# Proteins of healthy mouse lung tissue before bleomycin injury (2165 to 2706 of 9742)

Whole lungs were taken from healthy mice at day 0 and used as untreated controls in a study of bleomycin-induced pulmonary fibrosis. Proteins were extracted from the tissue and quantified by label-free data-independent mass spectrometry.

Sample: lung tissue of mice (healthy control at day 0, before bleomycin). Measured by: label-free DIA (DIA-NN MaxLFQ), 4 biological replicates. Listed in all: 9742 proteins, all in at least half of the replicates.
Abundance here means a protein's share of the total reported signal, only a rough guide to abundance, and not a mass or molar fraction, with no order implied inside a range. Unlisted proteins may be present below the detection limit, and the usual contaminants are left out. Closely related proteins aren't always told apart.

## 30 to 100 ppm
Gene	Description
Aak1	AP2-associated protein kinase 1
Abcb1a	ATP-dependent translocase ABCB1
Abcf2	ATP-binding cassette sub-family F member 2
Abhd12	Lysophosphatidylserine lipase ABHD12
Abhd6	Monoacylglycerol lipase ABHD6
Ablim3	Actin-binding LIM protein 3
Acad12	Acyl-Coenzyme A dehydrogenase family, member 12
Acin1	Apoptotic chromatin condensation inducer in the nucleus
Acot11	Acyl-coenzyme A thioesterase 11
Actr10	Actin-related protein 10
Acyp1	Acylphosphatase-1
Acyp2	Acylphosphatase-2
Ado	2-aminoethanethiol dioxygenase
Adrm1	Proteasomal ubiquitin receptor ADRM1
Adsl	Adenylosuccinate lyase
Afg3l2	Mitochondrial inner membrane m-AAA protease component AFG3L2
Agap3	Arf-GAP with GTPase, ANK repeat and PH domain-containing protein 3
Ago2	Protein argonaute-2
Aifm2	Ferroptosis suppressor protein 1
Akr1b10	Aldo-keto reductase family 1, member B10 (aldose reductase)
Akr1b7	Aldo-keto reductase family 1 member B7
Akt1	RAC-alpha serine/threonine-protein kinase
Aldh16a1	Aldehyde dehydrogenase family 16 member A1
Aldh1a2	Retinal dehydrogenase 2
Alg8	Dolichyl pyrophosphate Glc1Man9GlcNAc2 alpha-1,3-glucosyltransferase
Anapc1	Anaphase-promoting complex subunit 1
Ankfy1	Rabankyrin-5
Ankrd13a	Ankyrin repeat domain-containing protein 13A
Anks1	Ankyrin repeat and SAM domain containing 1
Ap1s2	AP-1 complex subunit sigma-2
Apob	Apolipoprotein B-100
Appl2	DCC-interacting protein 13-beta
Arap3	Arf-GAP with Rho-GAP domain, ANK repeat and PH domain-containing protein 3
Arf5	ADP-ribosylation factor 5
Arfgef2	Brefeldin A-inhibited guanine nucleotide-exchange protein 2
Arfip1	Arfaptin-1
Arhgap31	Rho GTPase-activating protein 31
Arhgef10	Rho guanine nucleotide exchange factor 10
Arhgef2	Rho guanine nucleotide exchange factor 2
Arhgef26	Rho guanine nucleotide exchange factor (GEF) 26
Arih1	E3 ubiquitin-protein ligase ARIH1
Arl6ip6	ADP-ribosylation factor-like protein 6-interacting protein 6
Armc10	Armadillo repeat-containing protein 10
Arrb2	Beta-arrestin-2
Aspscr1	Tether containing UBX domain for GLUT4
Atp13a1	Endoplasmic reticulum transmembrane helix translocase
Atp5mg	ATP synthase F(0) complex subunit g, mitochondrial
Atp6ap1	V-type proton ATPase subunit S1
Atp6v1f	V-type proton ATPase subunit F
Atp6v1h	V-type proton ATPase subunit H
Atxn2l	Ataxin-2-like protein
Bag1	BAG family molecular chaperone regulator 1
Bag6	Large proline-rich protein BAG6
Baz1b	Tyrosine-protein kinase BAZ1B
Bcorl1	BCL-6 corepressor-like protein 1
Blmh	Bleomycin hydrolase
Bola1	BolA-like protein 1
Bpifa1	BPI fold-containing family A member 1
C6	Complement component C6
C8a	Complement component C8 alpha chain
C8b	Complement component C8 beta chain
C8g	Complement component C8 gamma chain
Cab39	Calcium-binding protein 39
Cadm1	Cell adhesion molecule 1
Camk2g	Calcium/calmodulin-dependent protein kinase type II subunit gamma
Camp	Cathelicidin antimicrobial peptide
Cap2	Adenylyl cyclase-associated protein 2
Capn15	Calpain-15
Casp3	Caspase-3
Casp8	Caspase-8
Ccdc141	Coiled-coil domain-containing protein 141
Ccdc9	Coiled-coil domain-containing protein 9
Ccs	Copper chaperone for superoxide dismutase
Cdc42bpb	Serine/threonine-protein kinase MRCK beta
Cdc5l	Cell division cycle 5-like protein
Cdk4	Cyclin-dependent kinase 4
Ces1	Liver carboxylesterase 1
Ces2g	Carboxylic ester hydrolase
Cfp	Properdin
Cgnl1	Cingulin-like protein 1
Chd4	Chromodomain-helicase-DNA-binding protein 4
Cherp	Calcium homeostasis endoplasmic reticulum protein
Chmp1a	Charged multivesicular body protein 1a
Chmp1b1	Charged multivesicular body protein 1B1
Chmp4b	Charged multivesicular body protein 4b
Chmp5	Charged multivesicular body protein 5
Cirbp	Cold-inducible RNA-binding protein
Ckap5	Cytoskeleton-associated protein 5
Clasp2	CLIP-associating protein 2
Clec11a	C-type lectin domain family 11 member A
Clptm1	Putative lipid scramblase CLPTM1
Cmas	N-acylneuraminate cytidylyltransferase
Cnp	2',3'-cyclic-nucleotide 3'-phosphodiesterase
Colec12	Collectin-12
Copz1	Coatomer subunit zeta-1
Coq9	Ubiquinone biosynthesis protein COQ9, mitochondrial
Coro2b	Coronin-2B
Cox7a2	Cytochrome c oxidase subunit 7A2, mitochondrial
Cpm	Carboxypeptidase M
Cpn2	Carboxypeptidase N subunit 2
Cpsf2	Cleavage and polyadenylation specificity factor subunit 2
Cpt1b	Carnitine O-palmitoyltransferase 1, muscle isoform
Cpt2	Carnitine O-palmitoyltransferase 2, mitochondrial
Cript	Cysteine-rich PDZ-binding protein
Cryz	Quinone oxidoreductase
Cryzl2	Quinone oxidoreductase-like protein 2
Csnk1a1	Casein kinase I isoform alpha
Cstb	Cystatin-B
Ctdsp1	Carboxy-terminal domain RNA polymerase II polypeptide A small phosphatase 1
Cttnbp2nl	CTTNBP2 N-terminal-like protein
Cul2	Cullin-2
Cul3	Cullin-3
Cutc	Copper homeostasis protein cutC homolog
Cyria	CYFIP-related Rac1 interactor A
Cyth3	Cytohesin-3
Daam1	Disheveled-associated activator of morphogenesis 1
Dab2ip	Disabled homolog 2-interacting protein
Dazap1	DAZ-associated protein 1
Dbn1	Drebrin
Dcps	m7GpppX diphosphatase
Dctn4	Dynactin subunit 4
Dctn5	Dynactin subunit 5
Dctn6	Dynactin subunit 6
Ddi2	Protein DDI1 homolog 2
Ddt	D-dopachrome decarboxylase
Ddx46	Probable ATP-dependent RNA helicase DDX46
Dennd3	DENN domain-containing protein 3
Derl1	Derlin-1
Dhrs1	Dehydrogenase/reductase SDR family member 1
Dhrs7b	Dehydrogenase/reductase SDR family member 7B
Dip2b	Disco-interacting protein 2 homolog B
Dkc1	H/ACA ribonucleoprotein complex subunit DKC1
Dmtn	Dematin
Dnah1	Dynein axonemal heavy chain 1
Dnajb1	DnaJ homolog subfamily B member 1
Dnajb14	DnaJ homolog subfamily B member 14
Dnajc13	DnaJ heat shock protein family (Hsp40) member C13
Dnajc7	DnaJ homolog subfamily C member 7
Dnm1l	Dynamin-1-like protein
Dock2	Dedicator of cytokinesis protein 2
Dock8	Dedicator of cytokinesis protein 8
Dpm1	Dolichol-phosphate mannosyltransferase subunit 1
Drg2	Developmentally-regulated GTP-binding protein 2
Dtx3l	E3 ubiquitin-protein ligase DTX3L
Dus2	tRNA-dihydrouridine(20) synthase [NAD(P)+]-like
Dusp3	Dual specificity protein phosphatase 3
Dysf	Dysferlin
Eef1a2	Elongation factor 1-alpha 2
Eefsec	Selenocysteine-specific elongation factor
Efemp2	EGF-containing fibulin-like extracellular matrix protein 2
Efl1	Elongation factor-like GTPase 1
Efr3a	Protein EFR3 homolog A
Ehd3	EH domain-containing protein 3
Eif2b5	Translation initiation factor eIF2B subunit epsilon
Emb	Embigin
Emc7	Endoplasmic reticulum membrane protein complex subunit 7
Enoph1	Enolase-phosphatase E1
Epn1	Epsin-1
Eps15l1	Epidermal growth factor receptor substrate 15-like 1
Eri3	ERI1 exoribonuclease 3
Evpl	Envoplakin
Exoc2	Exocyst complex component 2
Exoc5	Exocyst complex component 5
Exoc8	Exocyst complex component 8
Faf2	FAS-associated factor 2
Fam3c	Protein FAM3C
Fbxo22	F-box only protein 22
Fcho2	F-BAR domain only protein 2
Fdx1	Adrenodoxin, mitochondrial
Fdxr	NADPH:adrenodoxin oxidoreductase, mitochondrial
Fetub	Fetuin-B
Fgr	Tyrosine-protein kinase Fgr
Filip1l	Filamin A-interacting protein 1-like
Fis1	Mitochondrial fission 1 protein
Fkbp15	FK506-binding protein 15
Fkbp3	Peptidyl-prolyl cis-trans isomerase FKBP3
Fkbp5	Peptidyl-prolyl cis-trans isomerase FKBP5
Fkbp9	Peptidyl-prolyl cis-trans isomerase FKBP9
Fmnl1	Formin-like protein 1
Fmo5	Flavin-containing monooxygenase 5
Fnta	Protein farnesyltransferase/geranylgeranyltransferase type-1 subunit alpha
Foxk1	Forkhead box protein K1
Frmd8	FERM domain-containing protein 8
Fubp3	Far upstream element (FUSE) binding protein 3
Fxr2	RNA-binding protein FXR2
G3bp1	Ras GTPase-activating protein-binding protein 1
Gapvd1	GTPase-activating protein and VPS9 domain-containing protein 1
Gba1	Lysosomal acid glucosylceramidase
Gcn1	Stalled ribosome sensor GCN1
Gde1	Glycerophosphodiester phosphodiesterase 1
Gfpt1	Glutamine--fructose-6-phosphate aminotransferase [isomerizing] 1
Gimap1	GTPase IMAP family member 1
Glb1	Beta-galactosidase
Glg1	Golgi apparatus protein 1
Gmds	GDP-mannose 4,6 dehydratase
Gmppa	Mannose-1-phosphate guanylyltransferase regulatory subunit alpha
Gmpr2	GMP reductase 2
Gnai1	Guanine nucleotide-binding protein G(i) subunit alpha-1
Gng12	Guanine nucleotide-binding protein G(I)/G(S)/G(O) subunit gamma-12
Gorasp2	Golgi reassembly-stacking protein 2
Gsdmd	Gasdermin-D
Gsk3a	Glycogen synthase kinase-3 alpha
Gtf2i	General transcription factor II-I
H2-Eb1	H-2 class II histocompatibility antigen, E-B beta chain
H2-Q7	H-2 class I histocompatibility antigen, Q7 alpha chain
H2ac15	Histone H2A type 1-K
Hacd2	Very-long-chain (3R)-3-hydroxyacyl-CoA dehydratase 2
Hdac1	Histone deacetylase 1
Hdac2	Histone deacetylase 2
Hdgfl2	Hepatoma-derived growth factor-related protein 2
Hdhd3	Haloacid dehalogenase-like hydrolase domain-containing protein 3
Hectd1	E3 ubiquitin-protein ligase HECTD1
Herc4	Probable E3 ubiquitin-protein ligase HERC4
Hexa	Beta-hexosaminidase subunit alpha
Hk3	Hexokinase-3
Hmbs	Porphobilinogen deaminase
Hmgcs2	Hydroxymethylglutaryl-CoA synthase, mitochondrial
Homer3	Homer protein homolog 3
Hook3	Protein Hook homolog 3
Hspa12a	Heat shock 70 kDa protein 12A
Hspb7	Heat shock protein beta-7
Hydin	Hydrocephalus-inducing protein
Hykk	Hydroxylysine kinase
Ifih1	Interferon-induced helicase C domain-containing protein 1
Igf2r	Cation-independent mannose-6-phosphate receptor
IgG1	Kappa light chain variable region
Ighg2b	Immunoglobulin heavy constant gamma 2B
Ighv1-18	Immunoglobulin heavy variable V1-18
Ighv1-42	Immunoglobulin heavy variable V1-42
Igkv4-70	Anti-MOG Z12 variable light chain
Igkv5-39	Immunoglobulin kappa variable 5-39
Iglv2	LOC207685 protein
Igtp	Immunity-related GTPase family M protein 3
Inhca	Inhibitor of carbonic anhydrase
Inpp1	Inositol polyphosphate 1-phosphatase
Inpp5d	Phosphatidylinositol 3,4,5-trisphosphate 5-phosphatase 1
Ipo9	Importin-9
Irf3	Interferon regulatory factor 3
Irgm1	Immunity-related GTPase family M protein 1
Ist1	IST1 homolog
Itga2	Integrin alpha-2
Itga2b	Integrin alpha-IIb
Itga5	Integrin alpha-5
Itgb3	Integrin beta-3
Itgb5	Integrin beta-5
Itpr3	Inositol 1,4,5-trisphosphate-gated calcium channel ITPR3
Jade3	Protein Jade-3
Kbtbd11	Kelch repeat and BTB domain-containing protein 11
Kdsr	3-ketodihydrosphingosine reductase
Kit	Mast/stem cell growth factor receptor Kit
Klhdc9	Kelch domain-containing protein 9
Lamp3	Lysosome-associated membrane glycoprotein 3
Lclat1	Lysocardiolipin acyltransferase 1
Lemd3	Inner nuclear membrane protein Man1
Lgals3bp	Galectin-3-binding protein
Lgalsl	Galectin-related protein
Lgmn	Legumain
Lifr	Leukemia inhibitory factor receptor
Limd1	LIM domain-containing protein 1
Lman2l	VIP36-like protein
Lpin2	Phosphatidate phosphatase LPIN2
Lrrc57	Leucine-rich repeat-containing protein 57
Lrrc8c	Volume-regulated anion channel subunit LRRC8C
Lrrfip1	Leucine-rich repeat flightless-interacting protein 1
Lsm6	U6 snRNA-associated Sm-like protein LSm6
Lypla2	Acyl-protein thioesterase 2
Lyplal1	Lysophospholipase-like protein 1
Man1a2	Mannosyl-oligosaccharide 1,2-alpha-mannosidase IB
Man2a1	Alpha-mannosidase 2
Man2b2	Epididymis-specific alpha-mannosidase
Map3k20	Mitogen-activated protein kinase kinase kinase 20
Map6	Microtubule-associated protein 6
Mapk12	Mitogen-activated protein kinase 12
Mapk9	Mitogen-activated protein kinase 9
Mark2	Serine/threonine-protein kinase MARK2
Mat2b	Methionine adenosyltransferase 2 subunit beta
Mbl1	Mannose-binding protein A
Mbnl2	Muscleblind-like protein 2
Memo1	Protein MEMO1
Mfsd10	Major facilitator superfamily domain-containing protein 10
Mfsd6	Major facilitator superfamily domain-containing protein 6
Mif	Macrophage migration inhibitory factor
Mindy2	Ubiquitin carboxyl-terminal hydrolase MINDY-2
Mlf1	Myeloid leukemia factor 1
Mlycd	Malonyl-CoA decarboxylase, mitochondrial
Mmgt1	ER membrane protein complex subunit 5
Mmp8	Neutrophil collagenase
Mon2	Protein MON2 homolog
Mospd2	Motile sperm domain-containing protein 2
Mtatp8	ATP synthase F(0) complex subunit 8
Mtr	Methionine synthase
Mup20	Major urinary protein 20
Myg1	MYG1 exonuclease
Myl10	Myosin, light chain 10, regulatory
Myo1e	Unconventional myosin-Ie
Myo5b	Unconventional myosin-Vb
Naa35	N-alpha-acetyltransferase 35, NatC auxiliary subunit
Napa	Alpha-soluble NSF attachment protein
Nbeal1	Neurobeachin like 1
Ncoa5	Nuclear receptor coactivator 5
Ndufc2	NADH dehydrogenase [ubiquinone] 1 subunit C2
Ndufs5	NADH dehydrogenase [ubiquinone] iron-sulfur protein 5
Ndufv2	NADH dehydrogenase [ubiquinone] flavoprotein 2, mitochondrial
Necap2	Adaptin ear-binding coat-associated protein 2
Nfib	Nuclear factor 1 B-type
Nfs1	Cysteine desulfurase
Nfyc	Nuclear transcription factor Y subunit gamma
Nif3l1	NIF3-like protein 1
Nisch	Nischarin
Nolc1	Nucleolar and coiled-body phosphoprotein 1
Nop58	Nucleolar protein 58
Nploc4	Nuclear protein localization protein 4 homolog
Nt5c2	Cytosolic purine 5'-nucleotidase
Nt5c3a	Cytosolic 5'-nucleotidase 3A
Nup153	Nuclear pore complex protein Nup153
Nup155	Nuclear pore complex protein Nup155
Nup210	Nuclear pore membrane glycoprotein 210
Nup214	Nuclear pore complex protein Nup214
Obscn	Obscurin
Osbpl6	Oxysterol-binding protein-related protein 6
Osbpl8	Oxysterol-binding protein-related protein 8
Osgep	tRNA N6-adenosine threonylcarbamoyltransferase
Otop3	Proton channel OTOP3
Oxsm	3-oxoacyl-[acyl-carrier-protein] synthase, mitochondrial
P4ha1	Prolyl 4-hydroxylase subunit alpha-1
Pabpn1	Polyadenylate-binding protein 2
Paip1	Polyadenylate-binding protein-interacting protein 1
Papss1	Bifunctional 3'-phosphoadenosine 5'-phosphosulfate synthase 1
Papss2	Bifunctional 3'-phosphoadenosine 5'-phosphosulfate synthase 2
Pcbd2	Pterin-4-alpha-carbinolamine dehydratase 2
Pcmtd1	Protein-L-isoaspartate O-methyltransferase domain-containing protein 1
Pcnp	PEST proteolytic signal-containing nuclear protein
Pctp	Phosphatidylcholine transfer protein
Pdgfrb	Platelet-derived growth factor receptor beta
Pdhx	Pyruvate dehydrogenase protein X component, mitochondrial
Pdk3	[Pyruvate dehydrogenase (acetyl-transferring)] kinase isozyme 3, mitochondrial
Pdlim3	PDZ and LIM domain protein 3
Pdxdc1	Pyridoxal-dependent decarboxylase domain-containing protein 1
Pdxk	Pyridoxal kinase
Pea15	Astrocytic phosphoprotein PEA-15
Pfn2	Profilin-2
Pgghg	Protein-glucosylgalactosylhydroxylysine glucosidase
Pggt1b	Geranylgeranyl transferase type-1 subunit beta
Pgs1	CDP-diacylglycerol--glycerol-3-phosphate 3-phosphatidyltransferase, mitochondrial
Phactr4	Phosphatase and actin regulator 4
Phf2	Lysine-specific demethylase PHF2
Phgdh	D-3-phosphoglycerate dehydrogenase
Phpt1	14 kDa phosphohistidine phosphatase
Piezo1	Piezo-type mechanosensitive ion channel component 1
Pigt	GPI-anchor transamidase component PIGT
Pik3c3	Phosphatidylinositol 3-kinase catalytic subunit type 3
Pik3r1	Phosphatidylinositol 3-kinase regulatory subunit alpha
Pik3r4	Phosphoinositide 3-kinase regulatory subunit 4
Pip5k1c	Phosphatidylinositol 4-phosphate 5-kinase type-1 gamma
Pitrm1	Presequence protease, mitochondrial
Pklr	Pyruvate kinase PKLR
Pla2g15	Lysosomal phospholipase A and acyltransferase
Plcb1	1-phosphatidylinositol 4,5-bisphosphate phosphodiesterase beta-1
Plcb4	1-phosphatidylinositol 4,5-bisphosphate phosphodiesterase
Plcd1	1-phosphatidylinositol 4,5-bisphosphate phosphodiesterase delta-1
Plcg1	1-phosphatidylinositol 4,5-bisphosphate phosphodiesterase gamma-1
Plcg2	1-phosphatidylinositol 4,5-bisphosphate phosphodiesterase gamma-2
Plekho2	Pleckstrin homology domain-containing family O member 2
Plrg1	Pleiotropic regulator 1
Pltp	Phospholipid transfer protein
Plxna1	Plexin-A1
Plxnb2	Plexin-B2
Pmpca	Mitochondrial-processing peptidase subunit alpha
Pmpcb	Mitochondrial-processing peptidase subunit beta
Pnpt1	Polyribonucleotide nucleotidyltransferase 1, mitochondrial
Poglut3	Protein O-glucosyltransferase 3
Polr2a	DNA-directed RNA polymerase II subunit RPB1
Ppie	Peptidyl-prolyl cis-trans isomerase E
Ppif	Peptidyl-prolyl cis-trans isomerase F, mitochondrial
Ppil1	Peptidyl-prolyl cis-trans isomerase-like 1
Ppp1r21	Protein phosphatase 1 regulatory subunit 21
Prkaa1	5'-AMP-activated protein kinase catalytic subunit alpha-1
Prkacb	cAMP-dependent protein kinase catalytic subunit beta
Prkar2b	cAMP-dependent protein kinase type II-beta regulatory subunit
Prmt5	Protein arginine N-methyltransferase 5
Prpf3	U4/U6 small nuclear ribonucleoprotein Prp3
Prpf31	U4/U6 small nuclear ribonucleoprotein Prp31
Prpf38b	Pre-mRNA-splicing factor 38B
Prpf6	Pre-mRNA-processing factor 6
Prrc2a	Protein PRRC2A
Psat1	Phosphoserine aminotransferase
Pspc1	Paraspeckle component 1
Ptdss2	Phosphatidylserine synthase 2
Ptpra	Receptor-type tyrosine-protein phosphatase alpha
Pts	6-pyruvoyl tetrahydrobiopterin synthase
Puf60	Poly(U)-binding-splicing factor PUF60
Pvr	Ig-like domain-containing protein
Rab3gap2	Rab3 GTPase-activating protein non-catalytic subunit
Rabl6	Rab-like protein 6
Ranbp2	E3 SUMO-protein ligase RanBP2
Rbm10	RNA-binding protein 10
Rbm22	Pre-mRNA-splicing factor RBM22
Rbmxl1	RNA binding motif protein, X-linked-like-1
Rbp4	Retinol-binding protein 4
Rcc2	Protein RCC2
Rcn3	Reticulocalbin-3
Reck	Reversion-inducing cysteine-rich protein with Kazal motifs
Renbp	N-acylglucosamine 2-epimerase
Reps2	RalBP1-associated Eps domain-containing protein 2
Rer1	Protein RER1
Rhob	Rho-related GTP-binding protein RhoB
Rhot1	Mitochondrial Rho GTPase 1
Rpl24	Large ribosomal subunit protein eL24
Rps12	Small ribosomal subunit protein eS12
Rsl1d1	Ribosomal L1 domain-containing protein 1
Rufy1	RUN and FYVE domain-containing protein 1
Sap18	Histone deacetylase complex subunit SAP18
Scamp3	Secretory carrier-associated membrane protein 3
Scfd2	Sec1 family domain-containing protein 2
Scrn1	Secernin-1
Scrn3	Secernin-3
Sdr39u1	Epimerase family protein SDR39U1
Sec63	Translocation protein SEC63 homolog
Selenoo	Protein adenylyltransferase SelO, mitochondrial
Selp	P-selectin
Sephs1	Selenide, water dikinase 1
Septin10	Septin-10
Serpine2	Glia-derived nexin
Serpinf1	Pigment epithelium-derived factor
Sf3b4	Splicing factor 3B subunit 4
Sfn	14-3-3 protein sigma
Sgce	Epsilon-sarcoglycan
Sh3glb1	Endophilin-B1
Skic2	Superkiller complex protein 2
Slain2	SLAIN motif-containing protein 2
Slc12a4	Solute carrier family 12 member 4
Slc16a1	Monocarboxylate transporter 1
Slc1a4	Neutral amino acid transporter A
Slc1a5	Neutral amino acid transporter B(0)
Slc25a35	Solute carrier family 25 member 35
Slfn5	Schlafen family member 5
Slmap	Sarcolemmal membrane-associated protein
Smarca2	SWI/SNF-related matrix-associated actin-dependent regulator of chromatin subfamily A member 2
Smarca4	SWI/SNF-related matrix-associated actin-dependent regulator of chromatin subfamily A member 4
Smarcb1	SWI/SNF-related matrix-associated actin-dependent regulator of chromatin subfamily B member 1
Smarcd2	SWI/SNF-related matrix-associated actin-dependent regulator of chromatin subfamily D member 2
Smarce1	SWI/SNF-related matrix-associated actin-dependent regulator of chromatin subfamily E member 1
Smchd1	Structural maintenance of chromosomes flexible hinge domain-containing protein 1
Smpd2	Sphingomyelin phosphodiesterase 2
Sncg	Gamma-synuclein
Snrnp40	U5 small nuclear ribonucleoprotein 40 kDa protein
Snu13	NHP2-like protein 1
Snx27	Sorting nexin-27
Snx4	Sorting nexin-4
Sp100	Nuclear autoantigen Sp-100
Sparcl1	SPARC-like protein 1
Spart	Spartin
Spata18	Mitochondria-eating protein
Srl	Sarcalumenin
Srm	Spermidine synthase
Srp68	Signal recognition particle subunit SRP68
Srprb	Signal recognition particle receptor subunit beta
Srrm1	Serine/arginine repetitive matrix protein 1
Srsf5	Serine/arginine-rich splicing factor 5
Sspn	Sarcospan
Ssrp1	FACT complex subunit SSRP1
Stag1	Cohesin subunit SA-1
Stag2	Cohesin subunit SA-2
Stard13	StAR-related lipid transfer protein 13
Steap3	Metalloreductase STEAP3
Stim1	Stromal interaction molecule 1
Stk4	Serine/threonine-protein kinase 4
Stoml2	Stomatin-like protein 2, mitochondrial
Strip1	Striatin-interacting protein 1
Stx12	Syntaxin-12
Stxbp3	Syntaxin-binding protein 3
Supt5h	Transcription elongation factor SPT5
Swap70	Switch-associated protein 70
Syk	Tyrosine-protein kinase SYK
Sympk	Symplekin
Synj2bp	Synaptojanin-2-binding protein
Synpo2	Synaptopodin-2
Taok3	Serine/threonine-protein kinase TAO3
Tap2	Antigen peptide transporter 2
Tapbpl	Tapasin-related protein
Tbc1d9b	TBC1 domain family member 9B
Tbcd	Tubulin-specific chaperone D
Tcerg1	Transcription elongation regulator 1
Tcirg1	V-type proton ATPase subunit a
Tekt3	Tektin-3
Thumpd1	THUMP domain-containing protein 1
Tial1	Nucleolysin TIAR
Tm9sf4	Transmembrane 9 superfamily member 4
Tmed7	Transmembrane p24 trafficking protein 7
Tmem160	Transmembrane protein 160
Tmem87a	Transmembrane protein 87A
Tnpo3	Transportin-3
Tnxb	Tenascin XB
Tollip	Toll-interacting protein
Tomm34	Mitochondrial import receptor subunit TOM34
Tor3a	Torsin-3A
Tppp	Tubulin polymerization-promoting protein
Tra2a	Transformer-2 protein homolog alpha
Trappc13	Trafficking protein particle complex subunit 13
Trappc3	Trafficking protein particle complex subunit 3
Trappc4	Trafficking protein particle complex subunit 4
Trappc8	Trafficking protein particle complex 8
Trim16	Tripartite motif-containing protein 16
Trim3	Tripartite motif-containing protein 3
Tsfm	Elongation factor Ts, mitochondrial
Tsg101	Tumor susceptibility gene 101 protein
Tsn	Translin
Tsnax	Translin-associated protein X
Tspan7	Tetraspanin-7
Ttll12	Tubulin--tyrosine ligase-like protein 12
Tuba8	Tubulin alpha-8 chain
Uba3	NEDD8-activating enzyme E1 catalytic subunit
Uba6	Ubiquitin-like modifier-activating enzyme 6
Ube2v1	Ubiquitin-conjugating enzyme E2 variant 1
Ube2z	Ubiquitin-conjugating enzyme E2 Z
Ubl3	Ubiquitin-like protein 3
Ubxn6	UBX domain-containing protein 6
Uchl3	Ubiquitin carboxyl-terminal hydrolase isozyme L3
Uchl5	Ubiquitin carboxyl-terminal hydrolase isozyme L5
Uckl1	Uridine-cytidine kinase-like 1
Unc119b	Protein unc-119 homolog B
Unc45a	Protein unc-45 homolog A
Urod	Uroporphyrinogen decarboxylase
Usp39	Ubiquitin carboxyl-terminal hydrolase 39
Usp7	Ubiquitin carboxyl-terminal hydrolase 7
Vcam1	Vascular cell adhesion protein 1
Vps13c	Intermembrane lipid transfer protein VPS13C
Vps35l	VPS35 endosomal protein-sorting factor-like
Vps36	Vacuolar protein-sorting-associated protein 36
Vsnl1	Visinin-like protein 1
Washc2	WASH complex subunit 2
Wfs1	Wolframin
Wipf1	WAS/WASL-interacting protein family member 1
Wipf2	WAS/WASL-interacting protein family member 2
Wipi2	WD repeat domain phosphoinositide-interacting protein 2
Wls	Protein wntless homolog
Ybx3	Y-box-binding protein 3
Zc2hc1a	Zinc finger C2HC domain-containing protein 1A
Zc3h11a	Zinc finger CCCH domain-containing protein 11A
Zfr	Zinc finger RNA-binding protein
Znf207	BUB3-interacting and GLEBS motif-containing protein ZNF207
Zw10	Centromere/kinetochore protein zw10 homolog